AST1 – Protein AST1, Saccharomyces cerevisiae [P35183]

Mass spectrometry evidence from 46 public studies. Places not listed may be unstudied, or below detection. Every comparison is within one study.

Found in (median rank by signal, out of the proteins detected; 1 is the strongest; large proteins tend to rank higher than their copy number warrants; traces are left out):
* cultured cells	rank 1900 of 3700 (37 studies, middle half 1400 to 2200)

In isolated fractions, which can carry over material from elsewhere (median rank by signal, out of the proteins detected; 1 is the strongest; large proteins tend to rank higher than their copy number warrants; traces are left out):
* cultured cells, 12,000 g pellet	rank 720 of 3600 (1 study)
* cultured cells, insoluble fraction	rank 690 of 3300 (1 study)
* cultured cells, mitochondria	rank 690 of 3000 (3 studies, 220 to 980)
* cultured cells, 6,000 g pellet	rank 920 of 4000 (1 study)
* cultured cells, crude membranes	rank 880 of 3500 (1 study)

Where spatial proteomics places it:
* vacuole	yeast cells

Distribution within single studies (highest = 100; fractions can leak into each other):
* fractions of cultured cells: crude membranes 100, whole 39, carbonate-washed membranes 26, ER membranes, Rtn1 immunoisolation 16
* fractions of cultured cells: 12,000 g pellet 100, 6,000 g pellet 91, 3,000 g pellet 55, 1,000 g pellet 51, down to 78,000 g pellet 2

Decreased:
* tunicamycin (4 h) vs untreated, in wild-type Saccharomyces cerevisiae cells grown in SCD medium: 1.8x (n=4)
* 46 °C for 30 min vs 25 °C, in soluble fraction of Saccharomyces cerevisiae cultures: quantified only in 25 °C (n=3)
* 37 °C for 60 min vs 25 °C, Hsf1-depleted Msn2/4-deleted cells, in Saccharomyces cerevisiae cells: 1.9x (n=3)
* desiccated and rehydrated soluble fraction vs total lysate, in clarified lysate of Saccharomyces cerevisiae BY4742 cells from log-phase culture: 1.9x (n=3)
* ethanol vs glucose as carbon source, wild type, in Saccharomyces cerevisiae cells: quantified only in WT glucose (n=4)
* prior heat shock vs no heat shock, 1 h glucose starvation with antimycin A, in haploid Saccharomyces cerevisiae cells grown in SCD medium: 1.9x (n=4)
* 37 °C vs 23 °C in wild type, in mitochondria isolated from Saccharomyces cerevisiae YPH499 cells: 1.8x (n=4)

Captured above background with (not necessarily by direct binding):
* His-Hsc82 pull-down vs untagged strain pull-down, in cobalt-affinity pull-downs from UV-irradiated Saccharomyces cerevisiae W303 cells: quantified only in His-Hsc82 WT (n=3)